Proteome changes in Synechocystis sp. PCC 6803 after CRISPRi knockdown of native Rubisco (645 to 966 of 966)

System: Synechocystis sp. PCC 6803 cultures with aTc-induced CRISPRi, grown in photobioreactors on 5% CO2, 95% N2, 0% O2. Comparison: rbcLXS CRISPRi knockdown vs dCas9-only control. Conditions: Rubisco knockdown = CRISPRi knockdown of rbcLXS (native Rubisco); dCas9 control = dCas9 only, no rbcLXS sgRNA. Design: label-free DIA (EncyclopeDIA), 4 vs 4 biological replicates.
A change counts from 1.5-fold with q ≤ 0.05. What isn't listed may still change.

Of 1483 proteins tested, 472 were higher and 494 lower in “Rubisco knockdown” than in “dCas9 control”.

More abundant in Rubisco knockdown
slr1794 (Slr1794 protein): 2.2×; slr0208 (peptidylprolyl isomerase): 2.2×; sll5066 (Sll5066 protein): 2.2×; slr0924 (Slr0924 protein): 2.2×; nusA (Transcription termination/antitermination protein NusA): 2.2×; lmbP (LmbP protein): 2.2×; slr1421 (Slr1421 protein): 2.2×; sll1783 (Uncharacterized protein sll1783): 2.2×; amiA (N-acetylmuramoyl-L-alanine amidase): 2.1×; sll0443 (Sll0443 protein): 2.1×; slr1397 (Slr1397 protein): 2.1×; slr1103 (Slr1103 protein): 2.1×; slr0602 (Slr0602 protein): 2.1×; rre1 (Response regulator Rre1): 2.1×; slr1468 (Tymocyte protein cThy28kD): 2.1×; ureA (Urease subunit gamma): 2.1×; nusG (Transcription termination/antitermination protein NusG): 2.1×; sll0931 (Sll0931 protein): 2.1×; sll1886 (Sll1886 protein): 2.1×; slr6096 (Slr6096 protein): 2.1×; rub (Rubredoxin): 2.1×; ssl5113 (Uncharacterized protein): 2.1×; sll0142 (Cation or drug efflux system protein): 2.1×; gcvT (Aminomethyltransferase): 2.1×; epsB (Exopolysaccharide export protein): 2.1×; pilM (Membrane protein): 2.1×; slr1160 (Slr1160 protein): 2×; morR (MorR protein): 2×; gyrB (DNA gyrase subunit B): 2×; sll1142 (Sll1142 protein): 2×.
sll0749 (Sll0749 protein): 2×; infB (Translation initiation factor IF-2): 2×; slr0645 (Slr0645 protein): 2×; slr0867 (Slr0867 protein): 2×; slr1301 (Slr1301 protein): 2×; slr0418 (Slr0418 protein): 2×; ndhI (NAD(P)H-quinone oxidoreductase subunit I): 2×; ssl1972 (UPF0367 protein ssl1972): 2×; ssr3304 (Ssr3304 protein): 2×; pilT (Twitching mobility protein): 2×; ndbB (Demethylphylloquinone reductase NdbB): 2×; slr1143 (Slr1143 protein): 2×; frr (Ribosome-recycling factor): 2×; sll5034 (Sll5034 protein): 2×; sll0359 (Sll0359 protein): 2×; slr0073 (Sensory transduction histidine kinase): 2×; clpB1 (Chaperone protein ClpB 1): 2×; ssl1707 (Ssl1707 protein): 2×; slr0565 (Slr0565 protein): 2×; ssr3122 (Uncharacterized protein ssr3122): 2×; slr0654 (Slr0654 protein): 2×; tal (Transaldolase): 2×; slr1066 (Slr1066 protein): 2×; clpC (ATP-dependent Clp protease regulatory subunit): 2×; slr1207 (Slr1207 protein): 2×; slr1196 (Slr1196 protein): 2×; rpmC (Large ribosomal subunit protein uL29): 2×; slr1600 (Slr1600 protein): 1.9×; sll1033 (Sll1033 protein): 1.9×; slr0487 (Slr0487 protein): 1.9×.
ycf46 (Uncharacterized AAA domain-containing protein ycf46): 1.9×; fabG (3-oxoacyl-[acyl-carrier-protein] reductase): 1.9×; tsf (Elongation factor Ts): 1.9×; recA (Protein RecA): 1.9×; gumB (GumB protein): 1.9×; sll0944 (Uncharacterized protein sll0944): 1.9×; sodB (Superoxide dismutase [Fe]): 1.9×; sll1762 (Sll1762 protein): 1.9×; slr1198 (Rehydrin): 1.9×; mcpA (Methyl-accepting chemotaxis protein): 1.9×; slr1853 (Slr1853 protein): 1.9×; clpB2 (Chaperone protein ClpB 2): 1.9×; slr0948 (Slr0948 protein): 1.9×; upp (Uracil phosphoribosyltransferase): 1.8×; queA (S-adenosylmethionine:tRNA ribosyltransferase-isomerase): 1.8×; sll0623 (Sll0623 protein): 1.8×; ssr1853 (Ssr1853 protein): 1.8×; ssl2296 (Putative pterin-4-alpha-carbinolamine dehydratase): 1.8×; sll0069 (Sll0069 protein): 1.8×; ssl0461 (Uncharacterized protein ssl0461): 1.8×; sll1961 (Sll1961 protein): 1.8×; sll0167 (Sll0167 protein): 1.8×; sll1390 (Sll1390 protein): 1.8×; gmk (Guanylate kinase): 1.8×; sll0216 (Sll0216 protein): 1.8×; sll0518 (Sll0518 protein): 1.8×; slr0322 (histidine kinase): 1.8×; sll6055 (Sll6055 protein): 1.8×; pyrC (Dihydroorotase): 1.8×; sll0936 (Uncharacterized protein sll0936): 1.8×.
slr0013 (Slr0013 protein): 1.8×; nusB (Transcription antitermination protein NusB): 1.8×; ssr3341 (Ssr3341 protein): 1.8×; pstS (Phosphate-binding protein): 1.8×; icfA (carbonic anhydrase): 1.7×; accB (Biotin carboxyl carrier protein of acetyl-CoA carboxylase): 1.7×; sll0086 (Putative arsenical pump-driving ATPase): 1.7×; slr1363 (Slr1363 protein): 1.7×; sll0141 (Sll0141 protein): 1.7×; ychF (Ribosome-binding ATPase YchF): 1.7×; gspE (General secretion pathway protein E): 1.7×; mtnA (Methylthioribose-1-phosphate isomerase): 1.7×; htrA (Putative serine protease HtrA): 1.7×; lpxB (Lipid-A-disaccharide synthase): 1.7×; topA (DNA topoisomerase 1): 1.7×; slr0503 (Ycf66-like protein): 1.7×; slr1970 (Slr1970 protein): 1.7×; fur (Ferric uptake regulation protein): 1.7×; sll0043 (histidine kinase): 1.7×; P72798: 1.7×; txlA (Thiol:disulfide interchange protein TxlA homolog): 1.7×; bipA (Large ribosomal subunit assembly factor BipA): 1.7×; sll0997 (Probable thylakoid lumen protein sll0997): 1.7×; ycf48 (Photosystem II assembly lipoprotein Ycf48): 1.7×; slr1982 (CheY subfamily): 1.7×; slr1205 (Ferredoxin component): 1.6×; ccmK3 (Carboxysome shell protein CcmK3): 1.6×; slr6012 (Slr6012 protein): 1.6×; slr1628 (Slr1628 protein): 1.6×; sll5033 (Sll5033 protein): 1.6×.
sll1483 (Protein sll1483): 1.6×; slr1128 (Uncharacterized protein slr1128): 1.6×; sll0064 (Sll0064 protein): 1.6×; purQ (Phosphoribosylformylglycinamidine synthase subunit PurQ): 1.6×; psbV (Photosystem II extrinsic protein V): 1.6×; slr0575 (Thylakoid membrane protein slr0575): 1.6×; argS (Arginine--tRNA ligase): 1.6×; slr2015 (Slr2015 protein): 1.6×; infA (Translation initiation factor IF-1): 1.6×; hup (DNA-binding protein HU): 1.6×; ppk (Polyphosphate kinase): 1.6×; sll0558 (Ycf53-like protein): 1.6×; lepA (Elongation factor 4): 1.6×; sll1757 (Sll1757 protein): 1.6×; sll0188 (Sll0188 protein): 1.6×; ligA (DNA ligase): 1.6×; slr1032 (Slr1032 protein): 1.6×; slr2005 (Slr2005 protein): 1.6×; rbfA (Ribosome-binding factor A): 1.6×; prs (Ribose-phosphate pyrophosphokinase): 1.6×; sll0588 (Sll0588 protein): 1.6×; rfbM (mannose-1-phosphate guanylyltransferase): 1.5×; ssl2717 (Ssl2717 protein): 1.5×; slr1648 (Slr1648 protein): 1.5×; ftsH2 (ATP-dependent zinc metalloprotease FtsH 2): 1.5×; slr1609 (Long-chain-fatty-acid CoA ligase): 1.5×; clpX (ATP-dependent Clp protease ATP-binding subunit ClpX): 1.5×; pgm (Phosphoglucomutase): 1.5×; slr1668 (Slr1668 protein): 1.5×; slr1236 (Slr1236 protein): 1.5×.
sll1680 (peptide-methionine (R)-S-oxide reductase): 1.5×; dnaN (Beta sliding clamp): 1.5×; slr1800 (Slr1800 protein): 1.5×.

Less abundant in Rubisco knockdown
slr1855 (Slr1855 protein): 2.2×; cpcS1 (Chromophore lyase CpcS/CpeS 1): 2.2×; ribBA (Riboflavin biosynthesis protein RibBA): 2.2×; fmt (Methionyl-tRNA formyltransferase): 2.2×; hoxH (Hydrogenase large subunit): 2.2×; hisD (Histidinol dehydrogenase): 2.2×; lpxA (Acyl-[acyl-carrier-protein]--UDP-N-acetylglucosamine O-acyltransferase): 2.2×; slr0689 (Slr0689 protein): 2.2×; alaS (Alanine--tRNA ligase): 2.2×.
rplQ (Large ribosomal subunit protein bL17): 2.2×; gdhA (NADP-specific glutamate dehydrogenase): 2.2×; trpC (Indole-3-glycerol phosphate synthase): 2.2×; cphA (Cyanophycin synthetase): 2.2×; slr1821 (Putative zinc metalloprotease slr1821): 2.2×; rplE (Large ribosomal subunit protein uL5): 2.2×; sll0672 (Cation-transporting ATPase E1-E2 ATPase): 2.2×; sll0735 (Sll0735 protein): 2.2×; menB (1,4-dihydroxy-2-naphthoyl-CoA synthase): 2.2×.
yidC (Membrane protein insertase YidC): 2.2×; queF (NADPH-dependent 7-cyano-7-deazaguanine reductase): 2.1×; adhA (Aldehyde reductase AdhA): 2.1×; ccmP (Carboxysome shell protein CcmP): 2.1×; rpsE (Small ribosomal subunit protein uS5): 2.1×; glgA2 (Probable glycogen synthase 2): 2.1×; slr1923 (Slr1923 protein): 2.1×; rfbC (dTDP-4-dehydrorhamnose 3,5-epimerase): 2.1×; rplB (Large ribosomal subunit protein uL2): 2.1×.
sll1188 (Sll1188 protein): 2.1×; dapB (4-hydroxy-tetrahydrodipicolinate reductase): 2.1×; slr0677 (Putative biopolymer transport protein ExbB-like 2): 2.1×; aspS (Aspartate--tRNA(Asp/Asn) ligase): 2.1×; ubiX (Flavin prenyltransferase UbiX): 2.1×; slr0453 (Probable phosphoketolase): 2.1×; fraH (Heterocyst to vegetative cell connection protein): 2.1×; sll0195 (ATP-dependent proteinase BsgA): 2.1×; ilvC (Ketol-acid reductoisomerase (NADP(+))): 2.1×.
slr0592 (Slr0592 protein): 2.1×; codA (Cytosine deaminase): 2.1×; sll1905 (Circadian input-output histidine kinase CikA): 2×; rps1A (Small ribosomal subunit protein bS1A): 2×; carB (Carbamoyl phosphate synthase large chain): 2×; hisG (ATP phosphoribosyltransferase): 2×; slr0300 (Slr0300 protein): 2×; slr1856 (Anti-sigma factor antagonist): 2×; sll1461 (Sll1461 protein): 2×.
rplP (Large ribosomal subunit protein uL16): 2×; pheT (Phenylalanine--tRNA ligase beta subunit): 2×; lysC (aspartate kinase): 2×; sll1004 (Sll1004 protein): 2×; aroA (3-phosphoshikimate 1-carboxyvinyltransferase): 2×; pnp (Polyribonucleotide nucleotidyltransferase): 2×; ytfC (Peptidyl-prolyl cis-trans isomerase): 2×; rpsI (Small ribosomal subunit protein uS9): 2×; ftsH1 (ATP-dependent zinc metalloprotease FtsH 1): 2×.
rpiA (Ribose-5-phosphate isomerase A): 2×; hoxY (Hydrogenase small subunit): 2×; slr1852 (Slr1852 protein): 2×; ribD (Riboflavin biosynthesis protein RibD): 2×; gltX (Glutamate--tRNA ligase): 2×; rplO (Large ribosomal subunit protein uL15): 2×; mltA (peptidoglycan lytic exotransglycosylase): 2×; bgl (beta-N-acetylhexosaminidase): 2×; prlC (oligopeptidase A): 2×.
rplF (Large ribosomal subunit protein uL6): 1.9×; glgB (1,4-alpha-glucan branching enzyme GlgB): 1.9×; slr1140 (3-amino-5-hydroxybenzoic acid synthase): 1.9×; rplM (Large ribosomal subunit protein uL13): 1.9×; sll1956 (Sll1956 protein): 1.9×; gabD (Probable succinate-semialdehyde dehydrogenase [NADP(+)]): 1.9×; glnH/glnP (Glutamine-binding periplasmic protein/glutamine transport system permease protein): 1.9×; purU (Formyltetrahydrofolate deformylase): 1.9×; hlyB (HlyB family): 1.9×.
glyA (Serine hydroxymethyltransferase): 1.9×; sll1020 (Sll1020 protein): 1.9×; sll0497 (Sll0497 protein): 1.9×; hisC (Histidinol-phosphate aminotransferase): 1.9×; gap1 (Glyceraldehyde-3-phosphate dehydrogenase 1): 1.9×; slr0303 (Slr0303 protein): 1.9×; sll1913 (Sll1913 protein): 1.9×; slr0680 (Slr0680 protein): 1.9×; apcF (Allophycocyanin subunit beta-18): 1.9×.
cpcS2 (Chromophore lyase CpcS/CpeS 2): 1.9×; rplN (Large ribosomal subunit protein uL14): 1.9×; purE (N5-carboxyaminoimidazole ribonucleotide mutase): 1.9×; sll0828 (Putative amidase): 1.9×; sll1830 (Sll1830 protein): 1.9×; sll1640 (Sll1640 protein): 1.9×; dctP (C4-dicarboxylase binding protein): 1.9×; deoC (Deoxyribose-phosphate aldolase): 1.8×; pdhB (Pyruvate dehydrogenase E1 beta subunit): 1.8×.
asd (Aspartate-semialdehyde dehydrogenase): 1.8×; rplY (Large ribosomal subunit protein bL25): 1.8×; glcD (Glycolate oxidase subunit GlcD): 1.8×; pyrG (CTP synthase): 1.8×; pheS (Phenylalanine--tRNA ligase alpha subunit): 1.8×; rpsK (Small ribosomal subunit protein uS11): 1.8×; slr1098 (Slr1098 protein): 1.8×; me (Malic enzyme): 1.8×; slr0384 (Slr0384 protein): 1.8×.
sll0576 (HrEpiB): 1.8×; mnmA (tRNA-specific 2-thiouridylase MnmA): 1.8×; slr1944 (Slr1944 protein): 1.8×; petC2 (Cytochrome b6-f complex iron-sulfur subunit 2): 1.8×; sll6036 (ParA family chromosome partitioning protein): 1.8×; spoIID (Sporulation protein SpoIID): 1.8×; rimO (Ribosomal protein uS12 methylthiotransferase RimO): 1.8×; sll5080 (Non-heme chloroperoxidase): 1.8×; ssr1480 (RNA-binding protein): 1.8×.
tyrS (Tyrosine--tRNA ligase): 1.8×; sll0872 (Sll0872 protein): 1.8×; slr1438 (Slr1438 protein): 1.8×; drgA (Protein DrgA): 1.8×; sll1064 (Sll1064 protein): 1.8×; hisZ (ATP phosphoribosyltransferase regulatory subunit): 1.8×; gst (Glutathione S-transferase): 1.8×; ape2 (Aminopeptidase N): 1.8×; slr0942 (Aldo/keto reductase slr0942): 1.8×.
slr1161 (Slr1161 protein): 1.8×; purM (Phosphoribosylformylglycinamidine cyclo-ligase): 1.7×; groEL1 (Chaperonin GroEL 1): 1.7×; hemC (Porphobilinogen deaminase): 1.7×; sigA (RNA polymerase sigma factor SigA): 1.7×; coaBC (Coenzyme A biosynthesis bifunctional protein CoaBC): 1.7×; sll1306 (Sll1306 protein): 1.7×; sll1315 (Sll1315 protein): 1.7×; msrA2 (Peptide methionine sulfoxide reductase MsrA 2): 1.7×.
rfbG (CDP-glucose-4,6-dehydratase): 1.7×; asnS (Asparagine--tRNA ligase): 1.7×; sll1358 (Sll1358 protein): 1.7×; rpoC1 (DNA-directed RNA polymerase subunit gamma): 1.7×; slr0918 (Methionine aminopeptidase A): 1.7×; slr8030 (Slr8030 protein): 1.7×; sll1775 (Sll1775 protein): 1.7×; sll1456 (Sll1456 protein): 1.7×; dfa3 (Putative diflavin flavoprotein A 3): 1.7×.
rpoA (DNA-directed RNA polymerase subunit alpha): 1.7×; gatB (Aspartyl/glutamyl-tRNA(Asn/Gln) amidotransferase subunit B): 1.7×; srrA (SrrA): 1.6×; rnj (Ribonuclease J): 1.6×; futA1 (Iron uptake protein A1): 1.6×; sll1109 (Sll1109 protein): 1.6×; sqdB (Sulfolipid biosynthesis protein SqdB): 1.6×; sll0524 (Sll0524 protein): 1.6×; sll0041 (Putative methyl-accepting chemotaxis protein sll0041): 1.6×.
kaiB2 (Circadian clock protein KaiB2): 1.6×; slr1619 (Slr1619 protein): 1.6×; slr1573 (Purine nucleoside phosphorylase slr1573): 1.6×; sll0702 (Sll0702 protein): 1.6×; sll1559 (Soluble hydrogenase 42 kD subunit): 1.6×; slr1534 (Putative carboxypeptidase slr1534): 1.6×; ureG (Urease accessory protein UreG): 1.6×; cscK (Fructokinase): 1.6×; dnaK1 (Chaperone protein dnaK1): 1.6×.
sll1036 (Sll1036 protein): 1.6×; rps1b (Small ribosomal subunit protein bS1B): 1.6×; gdh (Glucose dehydrogenase): 1.6×; futA2 (Iron uptake protein A2): 1.6×; slr1616 (Slr1616 protein): 1.6×; slr0600 (Slr0600 protein): 1.6×; ispH (4-hydroxy-3-methylbut-2-enyl diphosphate reductase): 1.5×; cpcD (Phycobilisome 8.9 kDa linker polypeptide, phycocyanin-associated, rod): 1.5×; secA (Protein translocase subunit SecA): 1.5×.
sll0585 (Sll0585 protein): 1.5×; sll1233 (Sll1233 protein): 1.5×; cpcE (Phycocyanobilin lyase subunit alpha): 1.5×; gcvP (Glycine dehydrogenase (decarboxylating)): 1.5×; folE (GTP cyclohydrolase 1): 1.5×; fumC (Fumarate hydratase class II): 1.5×; metH (Methionine synthase): 1.5×.